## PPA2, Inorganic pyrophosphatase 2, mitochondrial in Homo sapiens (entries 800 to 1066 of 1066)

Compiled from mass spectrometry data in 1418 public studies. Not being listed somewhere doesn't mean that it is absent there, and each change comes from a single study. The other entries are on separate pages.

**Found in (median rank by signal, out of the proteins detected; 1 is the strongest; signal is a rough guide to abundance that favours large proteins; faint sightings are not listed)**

middle temporal gyrus	no. 2300 of 3200 (1 study)
oral squamous cell carcinoma	no. 2700 of 4600 (1 study)
NBL-S cells	no. 2600 of 3900 (1 study)
urothelial tumoroids	no. 2600 of 3800 (1 study)
DAOY cells	no. 3300 of 5900 (2 studies, 3100 to 3500)
Burkitt lymphoma tumor	no. 3000 of 4900 (1 study)
pluripotent stem cells	no. 3300 of 5600 (1 study)
temporal cortex	no. 3200 of 4800 (2 studies, 2800 to 3600)
TIG-3 cells	no. 4600 of 6700 (1 study)

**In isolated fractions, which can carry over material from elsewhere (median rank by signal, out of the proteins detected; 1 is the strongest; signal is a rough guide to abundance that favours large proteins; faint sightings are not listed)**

MOLM-13 cells, mitochondria	no. 74 of 2100 (1 study)
liver, mitochondria	no. 82 of 480 (1 study)
K562 cells, mitochondria	no. 220 of 3100 (1 study)
retina, lysis buffer extract	no. 280 of 4400 (1 study)
HEK293T cells, mitochondria	no. 230 of 2800 (3 studies, 170 to 430)
SH-SY5Y cells, mitochondria	no. 260 of 3000 (1 study)
THP-1 cells, culture medium	no. 210 of 2000 (1 study)
fibroblasts, mitochondria	no. 260 of 2300 (1 study)
PC-3 cells, membranes	no. 410 of 4600 (1 study)
pancreatic cancer cell lines, cell surface	no. 380 of 3600 (1 study)
HD-MB03 cells, nucleus	no. 310 of 2200 (1 study)
retinal pigment epithelium, mitochondria-enriched fraction	no. 430 of 4100 (1 study)
foreskin fibroblasts, cytoplasm	no. 520 of 5900 (1 study)
HEK293 cells, mitochondria	no. 370 of 2900 (7 studies, 140 to 870)
MCF7 cells, extracellular vesicles	no. 370 of 2600 (1 study)
spinal cord, synaptoneurosomes	no. 540 of 5500 (1 study)
HEK293F cells, microsomes	no. 440 of 3500 (1 study)
hippocampus, lysis buffer extract	no. 500 of 4300 (1 study)
LNCaP cells, extracellular vesicles	no. 520 of 3800 (1 study)
glomerulus, cellular fraction	no. 410 of 2300 (1 study)
K562 cells, mitochondria soluble fraction	no. 410 of 2200 (1 study)
retina, extracellular vesicles	no. 320 of 1300 (1 study)
substantia nigra, synaptosomes	no. 290 of 1100 (1 study)
liver, low-speed pellet	no. 560 of 3600 (1 study)
skin, amyloid fibril extract	no. 400 of 1900 (1 study)
engineered vascular tissue, soluble extract	no. 870 of 8100 (1 study)
HEK293 cells, soluble fraction	no. 630 of 4200 (1 study)
HAP1 cells, mitochondria	no. 510 of 2700 (1 study)
kidney tubulointerstitium, cellular fraction	no. 440 of 2000 (1 study)
iPSC-derived motor neurons, synaptosomes	no. 580 of 3300 (1 study)
myeloma plasma cells, cell surface	no. 470 of 2000 (1 study)
C-33 A cells, cytoplasm	no. 510 of 2300 (1 study)
MIA PaCa-2 cells, soluble fraction	no. 480 of 2000 (1 study)
brain microvascular endothelial cells, extracellular vesicles	no. 590 of 2900 (1 study)
16HBE14o- cells, microvesicles	no. 690 of 3800 (1 study)
engineered vascular tissue, ECM-enriched extract (guanidine)	no. 990 of 7800 (1 study)
HEK293F cells, cytoplasm	no. 860 of 5700 (1 study)
BLaER1 cells, chromatin	no. 790 of 4800 (1 study)
MCF7 cells, membrane and organelle fraction	no. 490 of 1800 (1 study)
BxPC-3 cells, culture medium	no. 590 of 2600 (1 study)
stomach, ultrafiltrate below 10 kDa	no. 490 of 1700 (1 study)
HCT116 cells, cytoplasm	no. 650 of 3000 (2 studies, 400 to 900)
HEK293 cells, nucleoplasm	no. 730 of 3700 (2 studies, 460 to 990)
colorectal cancer organoids, culture medium	no. 730 of 3700 (1 study)
LS1034 cells, culture medium	no. 920 of 5700 (1 study)
MDA-MB-231 cells, membranes	no. 820 of 4300 (1 study)
kidney organoids, cellular fraction	no. 800 of 4100 (1 study)
MDS-L cells, nucleus	no. 620 of 2400 (1 study)
K562 cells, lysosomes	no. 780 of 3700 (1 study)
metastatic melanoma tissue, extracellular vesicles	no. 990 of 6000 (1 study)
retina, RIPA buffer extract	no. 890 of 4600 (1 study)
hippocampus, RIPA buffer extract	no. 850 of 4200 (1 study)
PC-3 cells, extracellular vesicles	no. 810 of 3600 (1 study)
umbilical vein endothelial cells, mitochondria (Homo sapiens with Acinetobacter baumannii)	no. 690 of 2600 (1 study)
umbilical vein endothelial cells, mitochondria	no. 770 of 2900 (1 study)
HCT116 cells, nucleus	no. 920 of 4100 (2 studies, 790 to 1100)
glioblastoma cells, mitochondria-associated membranes	no. 1300 of 7500 (1 study)
AMO-1 cells, cell surface	no. 870 of 3300 (3 studies, 560 to 930)
LAPC-4 cells, extracellular vesicles	no. 1200 of 5600 (1 study)
HUVEC, culture medium	no. 920 of 3100 (1 study)
U2OS cells, mitochondrial membranes	no. 1000 of 3600 (1 study)
plasma cells, cell surface	no. 1000 of 3500 (1 study)
K562 cells, lysosomal insoluble fraction	no. 1000 of 3600 (1 study)
BEAS-2B cells, cytoplasm	no. 1100 of 3800 (1 study)
Huh7 cells, cytoplasm	no. 1400 of 5700 (1 study)
fibroblasts, cytosol	no. 1500 of 6100 (1 study)
fibroblasts, cytosol (Homo sapiens with Murine respirovirus)	no. 1500 of 5900 (1 study)
HBEC34-KT cells, culture medium	no. 1400 of 5000 (1 study)
fibroblasts, nucleus	no. 1700 of 6600 (1 study)
fibroblasts, organelles	no. 1700 of 6700 (1 study)
fibroblasts, organelles (Homo sapiens with Murine respirovirus)	no. 1800 of 6700 (1 study)
angular gyrus, sarkosyl-insoluble fraction	no. 2000 of 7500 (1 study)
fibroblasts, nucleus (Homo sapiens with Murine respirovirus)	no. 1900 of 6600 (1 study)

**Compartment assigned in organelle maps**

mitochondrion	Flp-In 293 cells, MRC-5 cells, fibroblasts, HFFF2 cells, U2OS cells, liver, HEK293 cells, SGBS adipocytes, THP-1 cells, iNeurons, iPSC-CMs, A549 cells

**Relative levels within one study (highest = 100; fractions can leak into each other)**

prostate cancer cell lines 100, autonomic ganglia cancer cell lines 66, large intestine cancer cell lines 56, endometrium cancer cell lines 50, down to central nervous system cancer cell lines 26
SK-BR-3 cells 100, MCF7 cells 74, LCC2 cells 74, HCC70 cells 73, down to HCC1954 cells 52
SUM185PE cells 100, MDA-MB-453 cells 89, HCC1937 cells 81, MDA-MB-231 cells 66, down to MDA-MB-468 cells 52
hepatocytes 100, Kupffer cells 39, hepatic stellate cells 11, liver sinusoidal endothelial cells 8
foreskin fibroblasts 100, embryoid bodies 69, induced pluripotent stem cells 57
RKO cells 100, HT-29 cells 95, induced pluripotent stem cells 37
A-498 cells 100, ACHN cells 69, Caki-1 cells 41, Caki-2 cells 28, down to ECRF24 cells 27
Kasumi-1 cells 100, HL-60 cells 98, MM1 cells 97, MM6 cells 93, down to HEL92.1.7 cells 20
SH-4 cells 100, SK-MEL-3 cells 98, A375 cells 84, RPMI-7951 cells 84, down to G-361 cells 42
SU.86.86 cells 100, TT cells 62, KYSE-270 cells 47, COR-L24 cells 43
foreskin fibroblasts 100, 2102Ep cells 42, embryonic stem cells 38
NUGC cells 100, MKN cells 63, HFE cells 13
HEK293T cells 100, RPE1 cells 85, HCT116 cells 81, U2OS cells 40
HuH-1 cells 100, PLC/PRF/5 cells 81, SNU-182 cells 66, HuH-6 cells 56, down to HLE cells 17
MCF7 cells 100, BLM cells 93, K562 cells 58, NCI-H1975 cells 51, down to LPS141 cells 28
HPAC cells 100, AsPC-1 cells 87, MIA PaCa-2 cells 78, Panc 10.05 cells 53, down to PANC-1 cells 41
HuH-1 cells 100, PLC/PRF/5 cells 80, SNU-182 cells 65, PH5CH-LTm cells 57, down to HLE cells 17
NCI-H1437 cells culture medium 100, NCI-H23 cells culture medium 40, NCI-H1975 cells culture medium 33
astrocytes 100, GIN31 cells 47, GIN8 cells 40, GIN28 cells 28
astrocytes membranes 100, GIN28 cells membranes 34, GIN31 cells membranes 34, GIN8 cells membranes 33
NIH:OVCAR-3 cells 100, KURAMOCHI cells 81, OVSAHO cells 62, A2780 cells 62, down to JHOC-5 cells 17
bone marrow reticulocytes 100
fractions of neural stem cells: cytosol 100, whole 87, nucleus 22
NOMO-1 cells 100, K562 cells 55, MOLM-16 cells 42
MCF10A cells 100, MDA-MB-231 cells 37, BT-549 cells 36
fractions of HEK293T cells: whole 100, microsomes 61, REEP5-positive ER membrane vesicles 50
fractions of HEK293T cells: whole 100, microsomes 61, SEC61b-positive ER membrane vesicles 57
fractions of MDA-MB-231 cells: motile vesicles 100, blebbisomes 40, large extracellular vesicles 14, small extracellular vesicles 5

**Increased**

6 Gy irradiation (48 h) vs untreated, in PBRM1 knockout cells [human 1BR3-hTERT immortalized fibroblasts]: 1.3x (n=2)
22Rv1 prostate cancer cells vs benign RWPE-1 cells, both in MEM [human 22Rv1 prostate cancer cells vs human RWPE-1 benign prostate epithelial cells]: 1.6x (n=3)
TWS119 (7 µmol/L) vs DMSO [chronically stimulated human primary CD8+ T cells expanded in culture]: 1.7x (n=3)
FBL knockdown vs scrambled control, 96 h [cultured human cells]: 1.6x (n=3)
30 days of differentiation vs undifferentiated stem cells [human neocortex-derived neuroepithelial stem cell cultures]: 2.9x (n=3)
60 days of differentiation vs undifferentiated stem cells [human neocortex-derived neuroepithelial stem cell cultures]: 5.2x (n=3)
90 days of differentiation vs undifferentiated stem cells [human neocortex-derived neuroepithelial stem cell cultures]: 4.9x (n=3)
120 days of differentiation vs undifferentiated stem cells [human neocortex-derived neuroepithelial stem cell cultures]: 5x (n=2)
rosiglitazone vs solvent control [adipocytes differentiated in culture from stromal vascular fraction cells of human subcutaneous adipose tissue]: 2.5x (n=7)
embryoid body differentiation vs undifferentiated stem cells [embryoid bodies differentiated from human H9 embryonic stem cells vs human H9 embryonic stem cells]: 1.5x (n=3)
embryoid body differentiation vs undifferentiated stem cells [embryoid bodies differentiated from human HS980 embryonic stem cells vs human HS980 embryonic stem cells]: 1.5x (n=3)
doxycycline-induced EWSR1-FLI1 knockdown vs untreated [human EW-1 Ewing sarcoma cells with doxycycline-inducible EWSR1-FLI1 shRNA]: 1.6x (n=3)
day 12 of hepatogenic differentiation vs day 0 undifferentiated [human induced pluripotent stem cells undergoing hepatogenic differentiation]: 2.9x (n=4)
day 12 of HC3X differentiation vs day 0 undifferentiated [human induced pluripotent stem cells undergoing hepatogenic differentiation]: 3.9x (n=4)
day 20 of HC3X differentiation vs day 0 undifferentiated [human induced pluripotent stem cells undergoing hepatogenic differentiation]: 4.2x (n=4)
narciclasine (24 h) vs DMSO [human HMC3 microglial cells]: 1.8x (n=3)
Torin2 (24 h) vs DMSO [human HMC3 microglial cells]: 1.8x (n=3)
miR-940 overexpression vs control pre-miR transfection [human HT-1080 fibrosarcoma cells]: 1.5x (n=4)
replicative senescent vs proliferative [NP-40-insoluble fraction of human IMR90 lung fibroblasts]: 2.5x (n=4)
replicative senescent vs proliferative, both ATP-supplemented [NP-40-insoluble fraction of human IMR90 lung fibroblasts]: 2x (n=4)
Inflachromene (5 days) vs untreated [proliferative early-passage human IMR90 lung fibroblasts]: 1.6x (n=3)
induced hepatocytes vs iPSCs, both control [induced hepatocytes differentiated from human iPSCs in culture vs human induced pluripotent stem cells]: 4.2x (n=5)
day 2 vs day 0 of neuronal differentiation [H9 human embryonic stem cells differentiating into induced neurons by NGN2 induction]: 1.3x (n=2)
day 4 vs day 0 of neuronal differentiation [H9 human embryonic stem cells differentiating into induced neurons by NGN2 induction]: 1.5x (n=2)
day 6 vs day 0 of neuronal differentiation [H9 human embryonic stem cells differentiating into induced neurons by NGN2 induction]: 1.5x (n=2)
day 8 vs day 0 of neuronal differentiation [H9 human embryonic stem cells differentiating into induced neurons by NGN2 induction]: 1.5x (n=2); this study has 2 more such comparisons
day 40 neurons vs undifferentiated iPSCs [human iPSC-derived NGN2-induced glial-free excitatory neurons (igNeurons) differentiated from iPSCs]: 2.4x (n=3)
day 7 of neuronal induction vs undifferentiated iPSCs [human iPSC-derived cells carrying doxycycline-inducible NGN2, cultured feeder-free]: 1.6x (n=3)
day 14 of neuronal induction vs undifferentiated iPSCs [human iPSC-derived cells carrying doxycycline-inducible NGN2, cultured feeder-free]: 1.5x (n=3)
iPSC-derived endothelial cells (day 21) vs undifferentiated iPSCs [human iPSC-derived endothelial cells vs human induced pluripotent stem cells]: 1.8x (n=3)
day 17 of differentiation vs day 0 [human induced pluripotent stem cells differentiated into keratinocytes in culture]: 3.5x (n=5)
day 13 of differentiation vs day 0 iPSCs [human Ff-I01 iPSCs differentiated into hepatocyte-like cells in 2D culture]: 1.8x (n=3)
day 17 of differentiation vs day 0 iPSCs [human Ff-I01 iPSCs differentiated into hepatocyte-like cells in 2D culture]: 2.3x (n=2)
day 21 of differentiation vs day 0 iPSCs [human Ff-I01 iPSCs differentiated into hepatocyte-like cells in 2D culture]: 1.9x (n=3)
chronic BRAF-inhibitor resistant vs parental, both DMSO-treated [human K029A melanoma cells]: 1.3x (n=3)
PMA vs untreated, in SNORD127-inactivated cells [human K562 cells with SNORD127 gene inactivated]: 2.1x (n=3)
PMA vs untreated, in SNORD98-inactivated cells [human K562 cells with SNORD98 gene inactivated]: 1.9x (n=4)
PMA vs untreated, in SNORD91A-inactivated cells [human K562 cells with SNORD91A gene inactivated]: 2.1x (n=4)
chromophobe renal cell carcinoma tumour vs adjacent healthy kidney tissue [adjacent non-tumour kidney tissue from patients with chromophobe renal cell carcinoma]: 1.6x (n=10)
differentiation day 2 (48 h) vs proliferating myoblasts (day -1) [immortalized human KM155C25 skeletal muscle satellite cells]: 1.3x (n=3)
compound T (48 h) vs DMSO [human LNCaP cells]: 1.6x (n=3)
STARD7 shRNA knockdown vs control shRNA [human MCF7 breast cancer cells]: 1.5x (n=3)
tamoxifen-resistant (TAMR) vs parental, both serum-starved and unstimulated [human MCF7 breast cancer cells]: 1.6x (n=3)
palbociclib (7 days) vs DMSO, in serum-containing medium [human MDA-MB-231 breast cancer cells]: 1.8x (n=2)
palbociclib (7 days) vs DMSO, serum-free medium for the last 24 h [human MDA-MB-231 breast cancer cells]: 1.8x (n=3)
palbociclib (7 days) vs DMSO [serum-free culture medium of human MDA-MB-231 breast cancer cells]: 1.8x (n=3)
doxycycline-induced EWSR1-FLI1 knockdown vs untreated [human MHH-ES-1 Ewing sarcoma cells with doxycycline-inducible EWSR1-FLI1 shRNA]: 1.6x (n=3)
100 nM crenolanib vs DMSO control [human MOLM-14 acute myeloid leukemia cells]: 1.3x (n=3)
100 nM crenolanib vs DMSO control [extracellular vesicles secreted by human MOLM-14 acute myeloid leukemia cells]: 1.3x (n=3)
interleukin-4 (M2a polarisation) vs M-CSF-only control [surface proteins of human monocyte-derived macrophages differentiated in culture from CD14+ blood monocytes]: 1.7x (n=2)
ONECUT2 induction with doxycycline vs uninduced [human NCI-H510 small cell lung cancer cells with doxycycline-inducible ONECUT2]: 2.4x (n=4)
day 21 neural stem cells vs day 0 iPSCs [3D neural stem cell spheroids derived from human SBAD2 iPSCs by neural induction vs human SBAD2 induced pluripotent stem cells]: 1.7x (n=5)
day 59 duct-like organoids vs day 13 pancreatic progenitors [pancreatic cells differentiated in vitro from human embryonic stem cell line HUES8]: 1.5x (n=3)
5 uM brequinar (24 h) vs DMSO [human PaTu-8988T pancreatic cancer cells]: 1.3x (n=3)
compound T (48 h) vs DMSO [human PC3 cells]: 1.5x (n=3)
ZNF217 knockout vs wild type [human RC-K8 lymphoma cell clones]: 1.6x (n=4)
day 18 vs day 0 of neuronal induction, 2D culture [human ReNcell neural stem cells differentiated into neurons]: 1.4x (n=2)
day 8 vs day 0 of neuronal induction, 3D culture [human ReNcell neural stem cells differentiated into neurons]: 1.3x (n=2)
day 18 vs day 0 of neuronal induction, 3D culture [human ReNcell neural stem cells differentiated into neurons]: 1.4x (n=2)
retinoic acid in 10% FBS for 6 days vs undifferentiated [human SH-SY5Y neuroblastoma cells]: 1.6x (n=3)
differentiation for 10 days vs undifferentiated, wild type [human SH-SY5Y neuroblastoma cells]: 2.8x (n=3)
long-term endurance training vs untrained, in women [vastus lateralis skeletal muscle of adult women]: 1.5x (n=8)
8 days vs 0 min of differentiation [human pluripotent stem cells differentiating into cerebral organoids]: 1.3x (n=4)
FB23-2 (8 µM, 24 h) vs DMSO [patient-derived SU-DIPGXIII diffuse midline glioma cells]: 1.9x (n=3)
oxaliplatin vs untreated, both with OGT knockdown [human SW620 colorectal cancer cells]: 3.7x (n=3)
early-onset Alzheimer's disease vs age-matched cognitively unimpaired younger controls [post-mortem middle temporal lobe grey matter from human donors]: 2.4x (n=11)
Semliki Forest virus infection vs mock [human THP-1 cells]: 1.7x (n=4)
MVA infection (12 h) vs mock-infected (12 h) [PMA-differentiated human THP-1 macrophages]: 1.4x (n=2)
MVA infection with cytosine arabinoside (12 h) vs mock-infected (12 h) [PMA-differentiated human THP-1 macrophages]: 1.4x (n=2)
2% DMSO vs N2B27 medium without DMSO [human naive pluripotent stem cells differentiated in 2D culture toward trophectoderm]: 2x
temozolomide for 6 days vs untreated [human U251 glioblastoma cells under continuous temozolomide treatment]: 1.5x (n=5)
CPSF6 knockdown vs non-silencing control, both at 37 °C [human U-2 OS osteosarcoma cells]: 2.3x (n=4)
CPSF6 knockdown vs non-silencing control, both at 32 °C [human U-2 OS osteosarcoma cells]: 2.3x (n=4)
CPSF6 knockdown vs non-silencing control, both at 39 °C [human U-2 OS osteosarcoma cells]: 2x (n=4)
1 mM glyoxal (48 h) vs untreated [primary human umbilical vein endothelial cells (HUVEC)]: 3.2x (n=4)

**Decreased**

Crohn's disease affected area vs control [ascending colon biopsies from pediatric patients]: 1.7x (n=32)
ulcerative colitis affected area vs control [ascending colon biopsies from pediatric patients]: 1.7x (n=30)
osteogenic induction for 14 days vs growth medium (day 0), mock control cells [human ASC/TERT1 adipose-derived mesenchymal stem cells carrying an empty vector]: 1.6x (n=3)
osteogenic induction for 14 days vs growth medium (day 0), control shRNA cells [human ASC/TERT1 adipose-derived mesenchymal stem cells carrying a control shRNA vector]: 1.5x (n=3)
EBV infection (2 days) vs uninfected [primary B cells isolated from human peripheral blood and cultured]: 1.5x (n=3)
EBV infection (4 days) vs uninfected [primary B cells isolated from human peripheral blood and cultured]: 1.7x (n=3)
EBV infection (7 days) vs uninfected [primary B cells isolated from human peripheral blood and cultured]: 1.6x (n=3)
EBV infection (14 days) vs uninfected [primary B cells isolated from human peripheral blood and cultured]: 1.4x (n=3)
BT-549 triple-negative breast cancer cells vs non-tumorigenic MCF-10A cells [human BT-549 breast cancer cells vs human MCF-10A breast epithelial cells]: 2.7x (n=9)
colorectal cancer vs adenoma [colorectal carcinoma tissue vs colorectal adenoma tissue]: 1.7x (n=30)
invasive carcinoma vs FOXJ1-negative epithelium [laser-microdissected epithelial cells from human fallopian tube lesions and high-grade serous carcinoma]: 1.6x (n=6)
ADAM12S overexpression vs ZsGreen control [human H1688 small cell lung cancer cells stably expressing ZsGreen]: 1.9x (n=3)
BRG1 knockout after 8 months vs early time point [human HCT116 colorectal cancer cells]: 1.6x (n=2)
HNF4A DNA-binding domain deletion vs wild type, at day 16 [immature hepatocytes (day 16 of differentiation) derived from human embryonic stem cells]: 1.6x (n=4)
iPSC 201B7 vs parental dermal fibroblasts [human induced pluripotent stem cells 201B7 vs human dermal fibroblasts HDF1388 in culture]: 5.1x (n=3)
passage 0 vs day 17 of differentiation [human induced pluripotent stem cells differentiated into keratinocytes in culture]: 1.6x (n=5)
diabetic kidney disease vs non-diseased kidney [formalin-fixed paraffin-embedded kidney explant tissue from humans]: 1.7x (n=5)
hepatocellular carcinoma tumor vs adjacent non-tumor tissue [liver tissue from patients with hepatocellular carcinoma]: 1.6x (n=124)
large cell neuroendocrine carcinoma vs adenocarcinoma [early-stage non-small cell lung cancer tumours]: 1.4x (n=10)
MDA-MB-231 triple-negative breast cancer cells vs non-tumorigenic MCF-10A cells [human MDA-MB-231 breast cancer cells vs human MCF-10A breast epithelial cells]: 2.7x (n=9)
formalin-fixed paraffin-embedded vs fresh frozen preservation [WHO grade I meningioma tumour tissue from patients]: 3.1x (n=8)
acinar cell carcinoma vs normal [formalin-fixed paraffin-embedded pancreas tissue from people]: 1.6x (n=9)
pancreatoblastoma vs normal [formalin-fixed paraffin-embedded pancreas tissue from people]: 1.9x (n=9)
pancreatic ductal adenocarcinoma vs normal [formalin-fixed paraffin-embedded pancreas tissue from people]: 2x (n=9)
48 h after enzymatic dissociation vs undissociated monolayer [human induced pluripotent stem cell-derived retinal pigment epithelium monolayers]: 1.3x (n=3)
CTCF degradation by IAA (48 h) vs untreated [human SEM B-cell acute lymphoblastic leukemia cells carrying an auxin-inducible degron on CTCF]: 1.5x (n=3)
2 days after wounding vs 1 day after wounding [full-thickness skin biopsies from leg wounds of healthy older adults]: 1.4x (n=14)
7 days after wounding vs 1 day after wounding [full-thickness skin biopsies from leg wounds of healthy older adults]: 1.5x (n=14)
periprosthetic joint infection vs non-infectious arthroplasty failure [sonicate fluid from arthroplasty components removed at revision surgery from people]: 1.9x (n=24)
SW620 vs SW480 cells [human SW620 colorectal adenocarcinoma cells vs human SW480 colorectal adenocarcinoma cells]: 1.3x (n=3)
TNF plus cycloheximide (24 h) vs before treatment [culture supernatant of human THP-1 cells]: 1.6x (n=4)
TNF plus Smac mimetic plus IDN-6556 (7 h) vs untreated [culture supernatant of human U937 cells]: 2.7x (n=4)
stage T2-T3 grade 3 vs stage Ta grade 1 tumours [urothelial bladder cancer tissue from patients]: 3.9x (n=6)

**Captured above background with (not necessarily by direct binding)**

sHA1 pull-down vs biotin alone [pull-downs with NeutrAvidin beads from lysates of human bone marrow stromal cells]: quantified only in sHA1 (n=5)
PIH1D1 BioID vs EGFP BioID, with FBS [streptavidin pull-downs of BioID-labelled proteins from human Flp-In T-REx 293 cells]: quantified only in PIH1D1 FBS (n=3)
BioID2-CLUH vs GFP-BioID2 [streptavidin pull-downs of biotinylated proteins from human HCT116 cells]: quantified only in BioID2-CLUH (n=3)
MTS-APEX2 labelling pull-down vs negative control [streptavidin pull-downs of biotin-labelled proteins from human HEK293 cells expressing mitochondrial matrix-targeted APEX2]: 43x (n=3)
hydroxylamine-treated (S-palmitoylated protein enrichment) vs no hydroxylamine control [acyl-biotin exchange streptavidin pull-downs from human HEK293 cells]: quantified only in hydroxylamine (n=4)
anti-TOMM20 antibody vs control IgG [antibody-guided proximity-labeling pull-downs from human HEK293T cells]: 5.7x (n=3)
FLAG-USP19 pull-down vs FLAG-MXRA8 pull-down [anti-FLAG pull-downs from human HEK293T cells]: 2.3x (n=4)
AIFM1-HA pull-down vs mock [anti-HA pull-downs from human HEK293T AIFM1 knockout cells]: quantified only in AIFM1-HA (n=4)
TLR7 probe vs IgG control [streptavidin pull-downs of cell-surface proximity-labelled human MEL562 melanoma cells]: quantified only in TLR7 probe (n=3)
TurboID-MAFG proximity labeling vs TurboID-NLS control [streptavidin pull-downs of biotinylated proteins from human WM164 melanoma cells expressing TurboID]: 3.4x (n=3)

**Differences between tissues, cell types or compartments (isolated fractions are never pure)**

embryonal carcinoma cells vs foreskin fibroblasts [Homo sapiens]: 2.3x lower (n=3)
density fraction 7 (mitochondria-enriched EVs) vs fraction 4 (endo-lysosomal-enriched EVs) [extracellular vesicles isolated by density gradient from postmortem brain tissue of individuals with Alzheimer's disease]: 1.7x higher (n=8)
membrane/organelle fraction vs cytosol, resting cells [Homo sapiens CD4+ T cells]: 3.3x higher (n=3)
isolated cerebral vessels vs bulk cortical tissue [cortical brain tissue of healthy adult humans]: 2x higher (n=4)
nucleus vs cytoplasm in mock-infected cells [Homo sapiens cultured cells]: 9.7x lower (n=4)
cultured fibroblasts vs cultured keratinocytes [Homo sapiens]: 6.5x lower (n=5)
embryonic stem cells vs foreskin fibroblasts [Homo sapiens]: 2.6x lower (n=3)
fibroblasts vs iPSCs [Homo sapiens]: 1.8x higher (n=3)
nuclear vs cytoplasmic fraction, mock-infected [Homo sapiens foreskin fibroblasts]: 15x lower (n=3)
nuclear fraction vs cytoplasmic fraction [Homo sapiens HEK293F cells]: 5x lower (n=4)
microsomes vs cell lysate [human HEK293T cells expressing cleavable epitope-tagged REEP5]: 1.7x lower (n=3)
microsomes vs cell lysate [human HEK293T cells expressing cleavable epitope-tagged SEC61b]: 1.8x lower (n=3)
hepatic stellate cells vs hepatocytes [Homo sapiens]: 8.4x lower (n=3)
HLE cells vs PH5CH hepatocytes [Homo sapiens]: 3.1x lower (n=3)
HT-29 cells vs iPSCs [Homo sapiens]: 2.6x higher (n=3)
HUVECs vs iPSCs [Homo sapiens]: 2x higher (n=3)
100,000 g pellet vs 10,000 g pellet [extracellular vesicles from conditioned medium of human Jurkat cells]: 2.3x lower (n=3)
KURAMOCHI vs CAOV3 cells [Homo sapiens]: 1.8x higher (n=6)
liver sinusoidal endothelial cells vs hepatocytes [Homo sapiens]: 12x lower (n=3)
MoVes vs small EVs [extracellular vesicles from human MDA-MB-231 breast cancer cells]: 20x higher (n=3)
nucleus vs whole cell input [human neural stem cells]: 3.8x lower (n=4)
nucleus vs cytosol [human neural stem cells]: 4.4x lower (n=4)
stroma vs tumor epithelium [Homo sapiens]: 2.2x lower (n=15)
PC3 vs 22RV1 cells, both vehicle controls in full medium [Homo sapiens]: 2.8x lower (n=2)
RKO cells vs iPSCs [Homo sapiens]: 2.7x higher (n=3)
SCC-25 cells vs HSC-6 cells [Homo sapiens]: 2x higher (n=3)
fast-twitch vs slow-twitch fibers, before training [Homo sapiens skeletal muscle fibers]: 1.7x lower (n=5)
subacromial bursa vs supraspinatus tendon [Homo sapiens]: 1.6x higher (n=7)

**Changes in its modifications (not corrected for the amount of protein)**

K224 acetylation (Q9H2U2): MS-275 (3 µM, 24 h) vs untreated [human HAP1 cells]: 1.5x higher (n=3)
K81 acetylation (Q9H2U2): MS-275 (3 µM, 6 h) vs untreated [human HAP1 cells]: 1.7x higher (n=3)
K81 acetylation (Q9H2U2): MS-275 (3 µM, 24 h) vs untreated [human HAP1 cells]: 3.1x higher (n=3)
S316 phosphorylation (Q9H2U2): 4 days vs 0 min of differentiation [human pluripotent stem cells differentiating into cerebral organoids]: 1.6x higher (n=4)
S316 phosphorylation (Q9H2U2): 8 days vs 0 min of differentiation [human pluripotent stem cells differentiating into cerebral organoids]: 2x higher (n=4)
S317 phosphorylation (Q9H2U2): activation for 6 h vs unstimulated [human Jurkat T cells]: 2.1x lower (n=3)
S317 phosphorylation (Q9H2U2): cisplatin for 24 h vs untreated, V5-CT45 cells [human OVCAR5 ovarian cancer cells]: 1.6x lower (n=4)
S317 phosphorylation (Q9H2U2): 4 days vs 0 min of differentiation [human pluripotent stem cells differentiating into cerebral organoids]: 1.7x higher (n=4)
S317 phosphorylation (Q9H2U2): 8 days vs 0 min of differentiation [human pluripotent stem cells differentiating into cerebral organoids]: 1.9x higher (n=4)
Y241 phosphotyrosine (Q9H2U2): CRP-XL (10 µg/ml, 5 min) vs resting [washed blood platelets from healthy adult volunteers]: 1.5x lower (n=5)